RMD5, Protein RMD5 homolog in Arabidopsis thaliana [Q9T075]

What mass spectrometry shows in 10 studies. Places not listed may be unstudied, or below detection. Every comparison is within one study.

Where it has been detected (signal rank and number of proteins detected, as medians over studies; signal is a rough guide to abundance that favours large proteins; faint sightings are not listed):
  seedling — #3300 of 6000 (6 studies, 1800 to 4400)
  whole plant — #4100 of 8400 (2 studies, 4000 to 4100)

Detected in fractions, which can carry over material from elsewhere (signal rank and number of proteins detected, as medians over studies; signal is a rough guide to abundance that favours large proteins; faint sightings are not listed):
  cell suspension culture, soluble fraction — #1800 of 6000 (1 study)

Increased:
  carbon starvation vs control with carbon, in atg5 knockout, in Arabidopsis thaliana plants: 3.1-fold (n=4)

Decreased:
  imbibed (48 h) vs after-ripened seeds, monosomal fraction, in seeds of Arabidopsis thaliana accession Cvi-0: quantified only in Cvi AR mono (n=3)
  carbon starvation vs control with carbon, in atg8 nine-gene mutant, in Arabidopsis thaliana plants: 1.8-fold (n=4)